## CNOT7 (CCR4-NOT transcription complex subunit 7) in Gallus gallus [Q5ZJV9]

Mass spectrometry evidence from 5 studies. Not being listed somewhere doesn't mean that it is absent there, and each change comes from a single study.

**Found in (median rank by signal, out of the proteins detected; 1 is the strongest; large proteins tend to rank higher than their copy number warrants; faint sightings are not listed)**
- DF-1 cells [no. 1800 of 2800 (1 study)]
- DT40 cells [no. 2400 of 5100 (2 studies, 1900 to 3000)]
- DF-1 cells (Gallus gallus with Infectious bursal disease virus) [no. 2000 of 2900 (1 study)]
- midbrain [no. 3400 of 5800 (1 study)]
- bursa of Fabricius (Gallus gallus with Reticuloendotheliosis virus) [no. 3400 of 5600 (1 study)]